== ule-2 Uterine Lumin Expressed/locailized in Caenorhabditis elegans [Q067X2] ==

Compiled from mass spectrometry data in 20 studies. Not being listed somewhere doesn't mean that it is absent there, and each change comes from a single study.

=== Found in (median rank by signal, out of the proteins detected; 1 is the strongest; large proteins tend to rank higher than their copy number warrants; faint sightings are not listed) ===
whole organism	#620 of 4000 (6 studies, 40 to 1900)
whole body	#700 of 4900 (4 studies, 530 to 1000)
whole animal	#740 of 4300 (5 studies, 220 to 2000)
whole worm	#500 of 1400 (1 study)
adult worm	#1000 of 2100 (1 study)
young adult	#2800 of 5200 (2 studies, 2400 to 3300)

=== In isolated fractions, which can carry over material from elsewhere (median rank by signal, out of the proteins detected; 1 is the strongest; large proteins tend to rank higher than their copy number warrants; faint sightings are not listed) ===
whole-animal lysate, soluble fraction	#550 of 4000 (1 study)

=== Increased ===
adult day 10 vs adult day 1, in single whole adult Caenorhabditis elegans worms: 11x (n=10)
adult day 5 vs adult day 1, in single whole adult Caenorhabditis elegans worms: 5x (n=11)
adult day 10 vs adult day 5, in single whole adult Caenorhabditis elegans worms: 2x (n=10)
day 6 vs day 0, wild type, in insoluble protein aggregates from Caenorhabditis elegans: 12x (n=3)
day 5 vs day 1 of adulthood, wild type, in whole adult C. elegans worms: 2.2x (n=4)
day 15 vs day 1 of adulthood, wild type, in whole adult C. elegans worms: 6.5x (n=4)
daf-2(e1370) vs wild type, both at day 15 of adulthood, in whole adult C. elegans worms: 1.7x (n=4)
metformin (100 mM) vs untreated, in wild-type worms, in whole wild-type Caenorhabditis elegans worms grown on E. coli: 2.1x (n=3)

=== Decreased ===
mobility class C vs mobility class A, in single whole aged Caenorhabditis elegans worms: 1.5x (n=10)
mobility class C vs mobility class B, in single whole aged Caenorhabditis elegans worms: 1.5x (n=10)